== RAB11B (Ras-related protein Rab-11B) in Homo sapiens (entries 1 to 233 of 933) ==

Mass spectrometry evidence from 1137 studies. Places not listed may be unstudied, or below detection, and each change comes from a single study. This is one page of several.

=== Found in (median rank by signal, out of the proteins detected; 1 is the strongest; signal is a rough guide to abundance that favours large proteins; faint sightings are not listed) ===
  LS1034 cells [rank 58 of 7900 (1 study)]
  induced hepatocytes [rank 63 of 5900 (1 study)]
  PEO1 cells [rank 73 of 6300 (1 study)]
  IMR-90 cells [rank 98 of 7500 (1 study)]
  platelets [rank 72 of 3100 (5 studies, 50 to 220)]
  CD4+ CAR-T cells [rank 110 of 5100 (1 study)]
  CHME3 cells [rank 98 of 3800 (1 study)]
  hepatic progenitor cells [rank 98 of 3400 (1 study)]
  hepatocyte-like cells [rank 97 of 3300 (1 study)]
  teratoma [rank 110 of 3400 (1 study)]
  kidney tubules [rank 130 of 5000 (1 study)]
  colon goblet cells [rank 160 of 6800 (1 study)]
  OV231 cells [rank 170 of 7200 (1 study)]
  cultured adipocytes [rank 160 of 6000 (1 study)]
  TT cells [rank 180 of 8100 (1 study)]
  MFM223 and MDA-MB-231 cells [rank 180 of 6900 (1 study)]
  Capan-2 cells [rank 160 of 4900 (1 study)]
  AGS cells [rank 160 of 5300 (3 studies, 130 to 240)]
  OVCAR-3 cells [rank 210 of 8700 (2 studies, 110 to 320)]
  olfactory bulb [rank 130 of 3300 (1 study)]
  medulloblastoma tumor [rank 210 of 8300 (1 study)]
  colorectal cancer organoids [rank 130 of 3000 (3 studies, 120 to 430)]
  2-cell embryo [rank 180 of 6100 (1 study)]
  germinal vesicle oocytes [rank 180 of 6000 (1 study)]
  stem cell-derived islets [rank 160 of 4700 (1 study)]
  liver sinusoidal endothelial cells [rank 200 of 6800 (1 study)]
  cortical plate [rank 120 of 2600 (1 study)]
  infected red blood cells (Plasmodium falciparum with Homo sapiens) [rank 110 of 1900 (1 study)]
  CD8+ CAR-T cells [rank 200 of 6400 (1 study)]
  Mast97 cells [rank 240 of 8700 (1 study)]
  mature monocyte-derived dendritic cells [rank 160 of 3800 (1 study)]
  embryo [rank 91 of 1200 (1 study)]
  monocyte-derived mature dendritic cells [rank 170 of 3900 (1 study)]
  jejunal enteroids [rank 220 of 6700 (1 study)]
  proximal tubular epithelial cells [rank 220 of 6400 (1 study)]
  H441 cells [rank 240 of 7600 (3 studies, 77 to 490)]
  GAMG cells [rank 240 of 7400 (1 study)]
  COR-L24 cells [rank 260 of 8500 (1 study)]
  neutrophils [rank 160 of 3100 (4 studies, 120 to 680)]
  OV81.2 cells [rank 240 of 7200 (1 study)]
  mature monocyte-derived dendritic cells (Homo sapiens with human herpesvirus 1) [rank 170 of 3800 (1 study)]
  thoracic aorta [rank 240 of 6800 (1 study)]
  MAST109 cells [rank 270 of 8700 (1 study)]
  blood neutrophils [rank 180 of 3900 (8 studies, middle half 130 to 260)]
  KCNR cells [rank 270 of 8700 (1 study)]
  N/TERT-1 keratinocytes [rank 240 of 6900 (1 study)]
  differentiated neural progenitor cells [rank 230 of 5900 (1 study)]
  peripheral blood mononuclear cells [rank 210 of 5200 (3 studies, 110 to 660)]
  iPSC-derived macrophages [rank 220 of 5300 (3 studies, 110 to 1500)]
  olfactory mucosa [rank 170 of 3300 (1 study)]
  monocyte-derived mature dendritic cells (Homo sapiens with Human alphaherpesvirus 1) [rank 190 of 3900 (1 study)]
  ABC-1 cells [rank 170 of 3300 (1 study)]
  brain organoids (Homo sapiens with Oropouche virus) [rank 220 of 5200 (1 study)]
  gastric cancer cell lines [rank 260 of 7500 (1 study)]
  U-87 MG cells [rank 270 of 7900 (2 studies, 240 to 300)]
  NUGC-4 cells [rank 150 of 2300 (1 study)]
  monocyte-derived mature dendritic cells (Homo sapiens with Human alphaherpesvirus 2) [rank 190 of 3900 (1 study)]
  gingival fibroblasts (Homo sapiens with Human alphaherpesvirus 1) [rank 220 of 5200 (1 study)]
  HPAF-II cells [rank 220 of 4900 (1 study)]
  skin organoid epidermis [rank 260 of 7100 (1 study)]
  A549 cells (Homo sapiens with Influenza A virus) [rank 290 of 8600 (3 studies, 290 to 4800)]
  iPSC-derived microglia [rank 250 of 6500 (3 studies, 160 to 4500)]
  iPSC-derived cardioids [rank 220 of 4600 (1 study)]
  hepatic stellate cells [rank 260 of 6400 (1 study)]
  mature monocyte-derived dendritic cells (Homo sapiens with human herpesvirus 2) [rank 200 of 3800 (1 study)]
  ovarian tumor [rank 310 of 8900 (1 study)]
  microglia [rank 280 of 7200 (1 study)]
  CuFi-5 cells [rank 200 of 3700 (1 study)]
  epidermal keratinocytes [rank 190 of 3400 (2 studies, 180 to 200)]
  brain microvascular endothelial cells [rank 230 of 4900 (5 studies, 190 to 280)]
  intrahepatic cholangiocarcinoma cell lines [rank 170 of 2700 (1 study)]
  iPSC-derived endothelial cells [rank 280 of 6700 (1 study)]
  H1299 cells [rank 300 of 7300 (3 studies, 280 to 410)]
  vertebra [rank 260 of 5700 (1 study)]
  occipital artery [rank 220 of 4200 (1 study)]
  DU145 cells [rank 270 of 6200 (2 studies, 140 to 400)]
  AC16 cells [rank 280 of 6500 (2 studies, 230 to 330)]
  lymphoma cell lines [rank 340 of 9100 (1 study)]
  nasal mucosa [rank 220 of 4000 (1 study)]
  colon organoids [rank 310 of 7500 (1 study)]
  enteroids [rank 290 of 6300 (1 study)]
  jejunal enterocytes [rank 290 of 6200 (1 study)]
  breast tumor [rank 240 of 4400 (6 studies, 130 to 1800)]
  pancreatic cancer cells [rank 290 of 6300 (3 studies, 230 to 400)]
  maternal-fetal contact region [rank 130 of 1200 (1 study)]
  A549 cells [rank 310 of 6900 (21 studies, middle half 230 to 550)]
  CHLA-266 cells [rank 200 of 2700 (1 study)]
  Jurkat cells [rank 300 of 6000 (12 studies, middle half 240 to 380)]
  T cells [rank 250 of 4200 (6 studies, 130 to 2400)]
  MDA-MB-436 cells [rank 160 of 1600 (1 study)]
  iPSC-derived cortical neurons [rank 290 of 5500 (2 studies, 220 to 360)]
  KM12SM cells [rank 320 of 6700 (1 study)]
  transplanted colon organoids [rank 270 of 4700 (1 study)]
  RCC4 cells [rank 310 of 6300 (1 study)]
  EBC-1 cells [rank 280 of 5000 (2 studies, 140 to 420)]
  PSN1 cells [rank 380 of 8900 (1 study)]
  iPSC-derived podocytes [rank 240 of 3400 (1 study)]
  cardiac fibroblasts [rank 250 of 3900 (1 study)]
  Huh7 cells [rank 330 of 6500 (11 studies, middle half 210 to 860)]
  macrophages [rank 250 of 3600 (2 studies, 220 to 270)]
  honeycomb cyst airway [rank 240 of 3500 (1 study)]
  granulosa cells [rank 260 of 4000 (4 studies, 150 to 370)]
  dermal lymphatic endothelial cells [rank 280 of 4600 (1 study)]
  LGG275 astrocytoma cells [rank 300 of 5300 (1 study)]
  bladder cancer cell lines [rank 290 of 4900 (1 study)]
  T47D cells [rank 260 of 3800 (7 studies, 130 to 1300)]
  Purkinje cells [rank 240 of 3400 (1 study)]
  cholangiocytes [rank 360 of 7500 (1 study)]
  temporal cortex [rank 290 of 4800 (2 studies, 180 to 400)]
  iPSC-derived midbrain dopaminergic neurons [rank 350 of 6800 (2 studies, 78 to 610)]
  astrocytes [rank 270 of 4000 (3 studies, 160 to 3400)]
  OMM2.3 cells [rank 240 of 3300 (1 study)]
  BE(2)-C cells [rank 320 of 5400 (2 studies, 280 to 350)]
  cortical organoids [rank 300 of 4900 (4 studies, 200 to 690)]
  placenta [rank 190 of 2000 (2 studies, 88 to 300)]
  PC-3 cells [rank 350 of 6600 (8 studies, middle half 240 to 580)]
  sperm [rank 220 of 2600 (7 studies, 140 to 720)]
  SU.86.86 cells [rank 390 of 7900 (1 study)]
  MV4-11 cells [rank 350 of 6300 (6 studies, 290 to 2700)]
  pelvis [rank 330 of 5400 (1 study)]
  HPNE cells [rank 310 of 4900 (1 study)]
  HMy2.C1R cells [rank 390 of 7700 (1 study)]
  colorectal adenoma [rank 320 of 5200 (2 studies, 320 to 330)]
  HUVEC [rank 360 of 6500 (5 studies, 270 to 3700)]
  iPSC-derived astrocytes (Homo sapiens with JC polyomavirus) [rank 390 of 7600 (1 study)]
  Huh7 cells (Homo sapiens with Dengue virus) [rank 190 of 1800 (1 study)]
  bronchial epithelial cells (Homo sapiens with Severe acute respiratory syndrome coronavirus 2) [rank 330 of 5400 (1 study)]
  KM12C cells [rank 370 of 6800 (1 study)]
  stratum corneum [rank 270 of 3500 (1 study)]
  EGI-1 cells [rank 350 of 5800 (1 study)]
  EA.hy926 cells [rank 400 of 7900 (2 studies, 280 to 530)]
  HFF-1 cells (Homo sapiens with Human betaherpesvirus 5) [rank 330 of 5100 (1 study)]
  hTERT-BJ-5ta fibroblasts [rank 220 of 2300 (1 study)]
  H460 cells [rank 370 of 6500 (1 study)]
  BT-474 cells [rank 360 of 6100 (3 studies, 230 to 1300)]
  LN-229 cells [rank 250 of 2900 (1 study)]
  Huh-7 Lunet cells [rank 240 of 2700 (1 study)]
  bronchial epithelial cells (Homo sapiens with Severe acute respiratory syndrome-related coronavirus) [rank 340 of 5400 (1 study)]
  HEK293T cells (Homo sapiens with Severe acute respiratory syndrome coronavirus 2) [rank 340 of 5200 (1 study)]
  RERF-LC-KJ cells [rank 270 of 3300 (1 study)]
  iPSC-derived myoblasts [rank 360 of 5700 (1 study)]
  jejunal mucosa [rank 380 of 6400 (1 study)]
  temporal artery [rank 310 of 4200 (1 study)]
  MCF10A cells [rank 380 of 6300 (7 studies, 170 to 1100)]
  iPSC-derived cardiac cells [rank 390 of 6800 (1 study)]
  brain [rank 330 of 4900 (4 studies, 97 to 570)]
  induced pluripotent stem cells [rank 400 of 7000 (14 studies, middle half 270 to 640)]
  NCI-H2030 cells [rank 360 of 5600 (2 studies, 270 to 440)]
  KGN cells [rank 310 of 4200 (2 studies, 270 to 360)]
  monocyte-derived macrophages [rank 340 of 5000 (8 studies, middle half 230 to 560)]
  OECM-1 cells [rank 400 of 6700 (1 study)]
  iPSC-derived cardiomyocytes [rank 380 of 6000 (7 studies, 230 to 920)]
  SEM cells [rank 440 of 8100 (1 study)]
  NCI-H292 cells [rank 220 of 2000 (1 study)]
  infrarenal aorta [rank 240 of 2300 (1 study)]
  small airway [rank 250 of 2600 (1 study)]
  dermal fibroblasts [rank 370 of 5700 (9 studies, middle half 330 to 750)]
  SW1463 cells [rank 460 of 8600 (1 study)]
  T2 cells [rank 340 of 4700 (1 study)]
  pancreatic neuroendocrine neoplasm [rank 420 of 7000 (1 study)]
  induced neurons [rank 380 of 5900 (3 studies, 240 to 610)]
  SQ20B cells [rank 280 of 3200 (1 study)]
  gastric tumor tissue [rank 200 of 1500 (1 study)]
  epithelium overlying fibroblastic foci [rank 250 of 2500 (1 study)]
  carotid atherosclerotic plaque [rank 280 of 3000 (2 studies, 200 to 360)]
  substantia nigra [rank 290 of 3200 (4 studies, 170 to 370)]
  451Lu cells [rank 320 of 4000 (1 study)]
  JSQ-3 cells [rank 290 of 3300 (1 study)]
  head and neck squamous cell carcinoma tumor [rank 490 of 9200 (1 study)]
  BeWo b30 cells [rank 320 of 4000 (1 study)]
  HaCaT cells [rank 390 of 5800 (5 studies, 240 to 770)]
  KYSE-270 cells [rank 470 of 8300 (1 study)]
  SK-N-BE(2) cells [rank 420 of 6600 (2 studies, 250 to 580)]
  HCC1937 cells [rank 330 of 4100 (1 study)]
  cerebral organoids [rank 410 of 6100 (5 studies, 130 to 3200)]
  ventricular zone [rank 260 of 2600 (1 study)]
  bronchial epithelial cells [rank 390 of 5500 (1 study)]
  kidney organoids [rank 330 of 3800 (2 studies, 280 to 370)]
  HT-29 cells [rank 480 of 8300 (4 studies, 340 to 1100)]
  mitral valve [rank 290 of 3000 (1 study)]
  esophageal epithelium [rank 260 of 2500 (1 study)]
  SW480 cells [rank 440 of 6900 (7 studies, 240 to 1200)]
  cerebellar cortex [rank 200 of 1500 (1 study)]
  subcutaneous adipose tissue [rank 330 of 3900 (3 studies, 200 to 340)]
  coronary artery smooth muscle cells [rank 320 of 3600 (2 studies, 260 to 390)]
  OPM-2 cells [rank 480 of 8100 (1 study)]
  MKN45 cells [rank 270 of 2400 (1 study)]
  THP-1 macrophages [rank 380 of 4800 (10 studies, middle half 290 to 550)]
  ERα-CALUX cells [rank 370 of 4700 (1 study)]
  DKFZ-BT66 cells [rank 410 of 5700 (1 study)]
  esophagus [rank 370 of 4600 (4 studies, 280 to 690)]
  CD4+CCR6+ T cells [rank 380 of 5000 (1 study)]
  Huh7 cells (Homo sapiens with SARS coronavirus) [rank 440 of 6500 (1 study)]
  HEK293 cells [rank 420 of 6000 (32 studies, middle half 320 to 640)]
  VCaP cells [rank 460 of 7100 (1 study)]
  colon cancer cells [rank 430 of 6100 (1 study)]
  U2OS cells [rank 390 of 5200 (14 studies, middle half 310 to 810)]
  tumor pericytes [rank 410 of 5600 (1 study)]
  intestinal epithelial cell monolayers [rank 410 of 5500 (1 study)]
  Merkel cell carcinoma xenograft tumor (Homo sapiens with Mus musculus) [rank 570 of 11000 (1 study)]
  medulloblastoma [rank 490 of 7700 (2 studies, 200 to 780)]
  double-positive cells [rank 420 of 5800 (1 study)]
  iPSC-derived neurons [rank 460 of 6600 (3 studies, 300 to 1200)]
  UMRC-2 cells [rank 280 of 2400 (1 study)]
  OKF6/TERT1 cells [rank 360 of 4100 (1 study)]
  pancreas [rank 410 of 5400 (4 studies, 120 to 500)]
  mural thrombus [rank 240 of 1700 (1 study)]
  exocrine pancreas parenchyma [rank 280 of 2500 (1 study)]
  skin-derived mast cells [rank 360 of 4100 (1 study)]
  SH-SY5Y cells [rank 480 of 7100 (14 studies, middle half 350 to 670)]
  neurons [rank 430 of 5800 (1 study)]
  CD34+ bone marrow cells [rank 370 of 4100 (1 study)]
  skin tumor [rank 340 of 3500 (2 studies, 330 to 360)]
  MCF-7 cells [rank 420 of 5200 (22 studies, middle half 320 to 690)]
  neural stem cells [rank 530 of 8400 (2 studies, 170 to 890)]
  SW620 cells [rank 470 of 6500 (5 studies, 270 to 710)]
  fibroblastic foci [rank 300 of 2700 (1 study)]
  tumor [rank 460 of 6200 (1 study)]
  brainstem organoids [rank 320 of 3000 (1 study)]
  keratinocytes [rank 370 of 4000 (3 studies, 160 to 420)]
  SGBS preadipocytes [rank 300 of 2600 (1 study)]
  prostate [rank 410 of 4700 (2 studies, 240 to 570)]
  placental villi [rank 340 of 3200 (1 study)]
  Hs 578T cells [rank 460 of 5800 (1 study)]
  T-ALL cells [rank 520 of 7500 (1 study)]
  ocular surface [rank 240 of 1600 (1 study)]
  U1 cells (Homo sapiens with Human immunodeficiency virus 1) [rank 480 of 6400 (1 study)]
  BT40 cells [rank 410 of 4600 (1 study)]
  placental villi (Homo sapiens with Zika virus) [rank 340 of 3200 (1 study)]
  anterior lens capsule [rank 450 of 5500 (1 study)]
  MEG-01 cells [rank 530 of 7300 (2 studies, 220 to 840)]
  pancreatic islets [rank 420 of 4700 (3 studies, 210 to 660)]
  gingival crevicular fluid (Homo sapiens with microbial community) [rank 310 of 2500 (1 study)]